Homo sapiens Calmodulin-regulated spectrin-associated protein 2 (CAMSAP2) (entries 1 to 230 of 461)

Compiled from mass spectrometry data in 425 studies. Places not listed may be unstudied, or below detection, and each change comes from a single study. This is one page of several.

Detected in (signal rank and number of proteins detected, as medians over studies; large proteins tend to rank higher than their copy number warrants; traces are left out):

K029A cells: no. 300 of 6600 (1 study)
cultured breast cell line: no. 450 of 6900 (1 study)
urothelial cells: no. 560 of 7500 (1 study)
urothelial cells (Homo sapiens with BK polyomavirus): no. 580 of 7500 (1 study)
prefrontal cortex: no. 680 of 8500 (1 study)
LM2 cells: no. 690 of 7400 (1 study)
fibroblasts (Homo sapiens with Murine respirovirus): no. 880 of 7300 (1 study)
iPSC-derived neuronal cells: no. 900 of 7600 (1 study)
iPSC-derived retinal pigment epithelium: no. 940 of 7600 (1 study)
iPSC-derived neural cells: no. 1100 of 8300 (1 study)
renal proximal tubular epithelial cells (Homo sapiens with BK polyomavirus): no. 1100 of 7500 (1 study)
CHP-212 cells: no. 560 of 1900 (1 study)
renal proximal tubular epithelial cells: no. 1100 of 7500 (1 study)
D283 Med cells: no. 1300 of 9600 (1 study)
THP-1 macrophages (Homo sapiens with Vaccinia virus): no. 1100 of 7200 (1 study)
MEL202 R625G-DEG cells: no. 1200 of 7900 (1 study)
kidney tubular epithelial cells: no. 1300 of 9200 (1 study)
trophectoderm-like cells: no. 1300 of 8600 (1 study)
1BR3-hTERT cells: no. 1300 of 7400 (1 study)
KCNR cells: no. 1500 of 8700 (1 study)
HCCLM3 cells: no. 1300 of 5800 (1 study)
NB1 cells: no. 1600 of 8300 (2 studies, 290 to 2800)
iPSC-derived cortical neurons: no. 1200 of 4600 (1 study)
MRC-5 cells: no. 1200 of 4700 (2 studies, 990 to 1500)
MAST109 cells: no. 1700 of 8700 (1 study)
MRC-5 cells (Homo sapiens with Simian adenovirus Y25 with Severe acute respiratory syndrome coronavirus 2): no. 1400 of 5900 (1 study)
SNU-C5 cells (Homo sapiens with Escherichia coli): no. 1800 of 9100 (1 study)
bronchial epithelial cells: no. 1400 of 5500 (1 study)
SNU-C5 cells: no. 1700 of 8000 (1 study)
ovarian clear cell carcinoma cells: no. 1600 of 6100 (1 study)
Mast97 cells: no. 1900 of 8700 (1 study)
hippocampal graft (Homo sapiens with Mus musculus): no. 1800 of 7600 (1 study)
A549 cells (Homo sapiens with Simian adenovirus Y25 with Severe acute respiratory syndrome coronavirus 2): no. 1600 of 6400 (1 study)
bronchial epithelial cells (Homo sapiens with Severe acute respiratory syndrome-related coronavirus): no. 1500 of 5400 (1 study)
SCC13 cells: no. 1400 of 4400 (1 study)
keratinocytes: no. 1400 of 4600 (2 studies, 1100 to 1600)
bronchial epithelial cells (Homo sapiens with Severe acute respiratory syndrome coronavirus 2): no. 1500 of 5400 (1 study)
ARPE-19 cells: no. 1900 of 8300 (1 study)
1321N1 cells: no. 2200 of 11000 (1 study)
GSC456 glioblastoma stem cells: no. 1800 of 7000 (1 study)
MD55A3 cells: no. 2000 of 7700 (1 study)
HFFF-TERT fibroblasts (Homo sapiens with Vaccinia virus): no. 2000 of 6900 (2 studies, 1300 to 2600)
TT cells: no. 2100 of 8100 (1 study)
A-498 cells: no. 2100 of 7400 (1 study)
midbrain organoids: no. 1600 of 4400 (2 studies, 1500 to 1600)
white matter: no. 2000 of 6900 (1 study)
HFFF-TERT fibroblasts: no. 2000 of 6900 (2 studies, 1400 to 2600)
perirhinal cortex: no. 1700 of 4900 (1 study)
BT-549 cells: no. 2100 of 7200 (2 studies, 1000 to 3200)
HaCaT cells (Homo sapiens with Human alphaherpesvirus 1): no. 1900 of 5800 (1 study)
high-grade glioma: no. 1200 of 2300 (1 study)
foreskin fibroblasts: no. 2200 of 7200 (1 study)
hippocampus: no. 1700 of 4200 (3 studies, 1400 to 1800)
premotor cortex: no. 1600 of 3700 (1 study)
mesenchymal stem cells: no. 2200 of 6900 (2 studies, 1400 to 3100)
cortical organoids: no. 1900 of 4900 (3 studies, 1200 to 2400)
hTERT RPE-1 cells: no. 2400 of 7800 (2 studies, 1700 to 3100)
AC16 cells (Homo sapiens with Severe acute respiratory syndrome coronavirus 2): no. 1900 of 4400 (1 study)
Hs 578T cells: no. 2100 of 5500 (1 study)
PC-3 cells: no. 2300 of 6600 (8 studies, middle half 2100 to 3000)
mammary epithelial and breast cancer cell lines: no. 1900 of 4300 (1 study)
cerebral cortex: no. 2100 of 5500 (4 studies, 1100 to 4100)
CA1 region of hippocampus: no. 2100 of 5300 (1 study)
SK-N-BE(2) cells (Homo sapiens with Human alphaherpesvirus 3): no. 2100 of 5600 (1 study)
middle temporal gyrus: no. 1600 of 3200 (1 study)
fibroblasts (Homo sapiens with human cytomegalovirus): no. 2300 of 6600 (1 study)
entorhinal cortex: no. 2000 of 4800 (1 study)
iPSC-derived astrocytes (Homo sapiens with JC polyomavirus): no. 2500 of 7600 (1 study)
articular chondrocytes: no. 2500 of 7200 (1 study)
dorsolateral prefrontal cortex: no. 1500 of 2800 (1 study)
cancer cell lines: no. 2500 of 7300 (1 study)
trophoblast stem cells: no. 1900 of 4400 (1 study)
sensorimotor cortex: no. 1700 of 3200 (1 study)
SK-MEL-147 cells: no. 2600 of 8000 (1 study)
iPSC-derived neurons: no. 2400 of 6800 (4 studies, 1400 to 2800)
mesangial cells: no. 2400 of 6800 (1 study)
cartilage chondrocytes: no. 1600 of 3100 (1 study)
MIA PaCa-2 cells: no. 2300 of 6100 (3 studies, 2100 to 3500)
melanoma cells: no. 2600 of 7400 (1 study)
pluripotent stem cell-derived neurons: no. 1900 of 4100 (1 study)
embryonic stem cells: no. 2900 of 9300 (2 studies, 2600 to 3200)
SK-MEL-28 cells: no. 3100 of 11000 (1 study)
SK-N-SH cells (Homo sapiens with Severe acute respiratory syndrome coronavirus 2): no. 2100 of 4600 (1 study)
glioma stem cells: no. 2600 of 7000 (3 studies, 1900 to 3200)
temporal cortex: no. 2100 of 4800 (2 studies, 1900 to 2300)
U2OS cells: no. 2700 of 7400 (9 studies, middle half 2400 to 4000)
OVCAR-8 cells: no. 2500 of 6300 (2 studies, 2000 to 3000)
TIG-3 cells: no. 2600 of 6700 (1 study)
HK-2 cells (Homo sapiens with Severe acute respiratory syndrome coronavirus 2): no. 2100 of 4300 (1 study)
glioblastoma cells: no. 2600 of 6800 (4 studies, 1700 to 3500)
A673 cells: no. 2400 of 5900 (2 studies, 1000 to 3800)
HFFF-TERT fibroblasts (Homo sapiens with human cytomegalovirus): no. 2400 of 5800 (1 study)
A549 cells (Homo sapiens with Influenza B virus): no. 2300 of 5300 (1 study)
KGN cells: no. 2000 of 3800 (2 studies, 1300 to 2700)
iPSC-derived astrocytes: no. 2700 of 6900 (2 studies)
MCF10A cells: no. 2700 of 7200 (5 studies, 1600 to 4000)
retinal pigment epithelium: no. 2700 of 7100 (1 study)
brain: no. 2500 of 5700 (2 studies, 2400 to 2500)
embryoid bodies: no. 2800 of 7200 (1 study)
MCF7 and T47D cells: no. 2800 of 7400 (1 study)
HaCaT cells: no. 3000 of 8400 (3 studies, 1700 to 4600)
A375 cells: no. 2600 of 6200 (10 studies, middle half 2400 to 3100)
cerebellum: no. 2000 of 3500 (2 studies, 1700 to 2200)
low-grade serous ovarian cancer cells: no. 2000 of 3400 (1 study)
lentoid bodies: no. 3200 of 8700 (1 study)
induced neurons: no. 3000 of 7600 (3 studies, 1700 to 4000)
NCI-H929 cells: no. 3200 of 8500 (1 study)
A549 cells (Homo sapiens with Influenza A virus): no. 2900 of 7100 (4 studies, 1500 to 5600)
A549-ACE2 cells (Homo sapiens with Severe acute respiratory syndrome coronavirus 2): no. 2700 of 6000 (2 studies, 2100 to 3300)
pancreatic cancer cells: no. 2900 of 7000 (2 studies, 2300 to 3600)
LM3 cells: no. 2600 of 5300 (1 study)
OE33 cells: no. 2600 of 5500 (1 study)
fibroblasts: no. 3000 of 7000 (4 studies, 900 to 5200)
SW1990 cells: no. 3000 of 7000 (1 study)
HUVEC-CS cells: no. 2800 of 5900 (1 study)
HFFF2 cells: no. 2900 of 6700 (1 study)
NCI-H292 cells: no. 2800 of 6000 (1 study)
tumor: no. 2900 of 6200 (1 study)
Flp-In T-REx 293 cells: no. 3300 of 8300 (1 study)
OKF6/TERT1 cells: no. 2400 of 4100 (1 study)
SUM159PT cells: no. 2800 of 6000 (4 studies, 1700 to 3200)
A549-hACE2 cells (Homo sapiens with Severe acute respiratory syndrome coronavirus 2): no. 3000 of 6700 (1 study)
iPSC-derived dopaminergic neurons: no. 3500 of 8800 (1 study)
MDA-MB-231-LM2 cells: no. 2800 of 5600 (1 study)
A549-hACE2 cells: no. 3100 of 6700 (1 study)
bone marrow mesenchymal stem cells: no. 3100 of 7100 (1 study)
HMC3 cells: no. 3400 of 8200 (1 study)
neural progenitor cells: no. 3200 of 7500 (2 studies, 2800 to 3700)
coronary artery smooth muscle cells: no. 2400 of 4000 (1 study)
H4 cells: no. 2700 of 5100 (1 study)
HT-1080 cells: no. 3500 of 8500 (2 studies, 3100 to 3900)
SK-N-BE(2) cells: no. 3100 of 6600 (2 studies, 2200 to 4000)
pancreatic cancer cell lines: no. 2200 of 3500 (1 study)
EA.hy926 cells: no. 3400 of 7900 (2 studies, 1400 to 5400)
MDA-MB-231 cells: no. 3100 of 6400 (14 studies, middle half 2600 to 3900)
JJN-3 cells: no. 3500 of 8400 (1 study)
RC-K8 cells: no. 3400 of 7800 (1 study)
brain organoids (Homo sapiens with Oropouche virus): no. 2800 of 5200 (1 study)
luminal progenitor cells: no. 2900 of 5800 (1 study)
A549-ACE2 cells: no. 3000 of 6000 (2 studies, 2400 to 3600)
frontal cortex: no. 2300 of 3700 (3 studies, 1700 to 2400)
limbal epithelial stem cells: no. 2500 of 4100 (1 study)
endothelial colony forming cells: no. 3600 of 8300 (1 study)
neuroblastoma cells: no. 2400 of 3800 (1 study)
BT-20 cells: no. 3600 of 8100 (1 study)
bone marrow plasma cells: no. 3000 of 5900 (1 study)
cerebral organoids: no. 3100 of 6100 (3 studies, 2200 to 3600)
HFFF-TERT fibroblasts (Homo sapiens with Human betaherpesvirus 5): no. 3300 of 7000 (2 studies, 1700 to 5000)
osteoblasts: no. 3400 of 7100 (1 study)
neurons: no. 3000 of 5800 (1 study)
T24 cells: no. 3500 of 7700 (2 studies, 2700 to 4400)
iPSC-derived myoblasts: no. 3000 of 5700 (1 study)
medulloblastoma tumor: no. 3700 of 8300 (1 study)
A549 cells: no. 3300 of 6900 (17 studies, middle half 2900 to 4000)
Ewing sarcoma cells: no. 3400 of 7300 (1 study)
osteosarcoma cells: no. 3400 of 7100 (1 study)
HEK293T cells (Homo sapiens with Severe acute respiratory syndrome coronavirus 2): no. 2900 of 5200 (1 study)
OV81.2 cells: no. 3500 of 7200 (1 study)
A549 cells (Homo sapiens with Severe acute respiratory syndrome coronavirus 2): no. 3200 of 6000 (2 studies, 3100 to 3200)
Panc 10.05 cells: no. 3000 of 5500 (1 study)
SH-SY5Y cells: no. 3600 of 7500 (11 studies, middle half 1900 to 4100)
22Rv1 cells: no. 3400 of 6700 (3 studies, 2200 to 3900)
MDA-MB-468 cells: no. 3400 of 6700 (3 studies, 3200 to 4200)
C-28/I2 cells: no. 2600 of 3800 (1 study)
RCC4 cells: no. 3300 of 6300 (1 study)
AsPC-1 cells: no. 3500 of 6700 (1 study)
U-87 MG cells: no. 3800 of 7900 (2 studies, 3600 to 3900)
NCI-H1568 cells: no. 3600 of 7200 (1 study)
HCT116 cells: no. 3500 of 6700 (11 studies, middle half 2800 to 4000)
SKOV3-IP1 cells: no. 3400 of 6300 (1 study)
MelJuSo cells: no. 3500 of 6700 (1 study)
giant cell tumor of bone cells: no. 3600 of 7000 (1 study)
HAP1 cells: no. 3700 of 7200 (7 studies, 2300 to 5900)
HBEC3-KT cells: no. 2900 of 4600 (1 study)
N/TERT keratinocytes: no. 3000 of 4700 (1 study)
dentate gyrus: no. 3000 of 4900 (1 study)
pancreatic stellate cells: no. 2800 of 4200 (1 study)
DAOY cells: no. 3600 of 7000 (1 study)
HEK293 cells: no. 3700 of 7100 (15 studies, middle half 3100 to 4000)
GAMG cells: no. 3600 of 7000 (2 studies, 3600 to 3700)
RKO cells: no. 3700 of 7300 (3 studies, 1800 to 4100)
KM12L4a cells: no. 3300 of 5600 (1 study)
cervical squamous cell carcinoma cells: no. 3500 of 6300 (1 study)
SK-BR-3 cells: no. 3300 of 5700 (2 studies, 3100 to 3500)
telencephalic organoids: no. 3400 of 5900 (1 study)
bone marrow mesenchymal stromal cells: no. 3400 of 5800 (1 study)
MM.1S cells: no. 3900 of 7600 (2 studies, 3100 to 4600)
LS180 cells: no. 4700 of 11000 (1 study)
induced pluripotent stem cells: no. 4000 of 8000 (6 studies, 2900 to 5900)
Huh7 cells (Homo sapiens with MERS coronavirus): no. 3700 of 6900 (1 study)
Hep3B2.1-7 cells: no. 3600 of 6600 (1 study)
double-positive cells: no. 3400 of 5800 (1 study)
medulloblastoma: no. 3900 of 7700 (2 studies, 3600 to 4300)
liver endothelial cells: no. 4100 of 8400 (1 study)
PEO1 cells: no. 3600 of 6300 (1 study)
NCI-H660 cells: no. 4400 of 9500 (1 study)
OECM-1 cells: no. 3700 of 6700 (1 study)
HEK293T cells: no. 3800 of 7100 (20 studies, middle half 3000 to 4700)
lung endothelial cells: no. 4200 of 8500 (1 study)
valve interstitial cells: no. 4000 of 7600 (1 study)
brain endothelial cells: no. 4200 of 8500 (1 study)
kidney endothelial cells: no. 4200 of 8500 (1 study)
prostate cancer cells: no. 4200 of 8400 (2 studies, 3100 to 5300)
A549-ACE2 cells (Homo sapiens with Severe acute respiratory syndrome-related coronavirus): no. 3400 of 5700 (1 study)
PSN1 cells: no. 4300 of 8900 (1 study)
LNCaP cells: no. 3700 of 6400 (4 studies, 2700 to 4000)
A2780 cells: no. 4000 of 7600 (2 studies, 3000 to 5000)
SCaBER cells: no. 3400 of 5400 (1 study)
PNT1A cells: no. 3400 of 5300 (1 study)
LS1034 cells: no. 4100 of 7900 (1 study)
SW620 cells: no. 4000 of 7300 (2 studies, 3500 to 4400)
HUVEC: no. 4000 of 7500 (4 studies, 3400 to 4400)
SNU-423 cells: no. 3800 of 6600 (1 study)
dermal lymphatic endothelial cells: no. 3200 of 4600 (1 study)
umbilical vein endothelial cells: no. 3600 of 5900 (3 studies, 1900 to 3900)
brain microvascular endothelial cells: no. 3800 of 6500 (2 studies, 3000 to 4600)
dermal fibroblasts: no. 3700 of 6200 (4 studies, 2900 to 4500)
aortic endothelial cells: no. 4400 of 8600 (1 study)
BJ-5ta cells: no. 3800 of 6400 (1 study)
T47D cells: no. 3700 of 6200 (2 studies, 3600 to 3900)
MCF-7 cells: no. 4100 of 7400 (13 studies, middle half 3200 to 4500)
blood outgrowth endothelial cells: no. 4400 of 8300 (1 study)
DU145 cells: no. 3700 of 6000 (1 study)
NCI-H1975 cells: no. 4300 of 7900 (1 study)
MFM223 and MDA-MB-231 cells: no. 4000 of 6900 (1 study)
cardiac endothelial cells: no. 4400 of 8400 (1 study)
Huh7 cells: no. 4100 of 7400 (6 studies, 3600 to 4700)
adrenal gland: no. 4000 of 6900 (2 studies, 3200 to 4800)
HPAC cells: no. 3800 of 6100 (1 study)
skin fibroblasts: no. 3900 of 6500 (2 studies, 2200 to 5700)